EG:152A3.3 EG:152A3.3 protein in Drosophila melanogaster

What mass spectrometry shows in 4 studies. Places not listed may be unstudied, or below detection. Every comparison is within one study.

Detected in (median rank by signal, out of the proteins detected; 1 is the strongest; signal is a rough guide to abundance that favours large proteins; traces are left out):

- head; rank 2800 of 5100 (2 studies, 2400 to 3200)
- prepupa; rank 4400 of 6900 (1 study)

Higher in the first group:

- salm knockdown vs wild type, in indirect flight muscles of adult Drosophila melanogaster: 1.6× (n=2)

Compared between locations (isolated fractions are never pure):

- jump muscle vs flight muscle, in Drosophila melanogaster: 1.5× lower (n=2)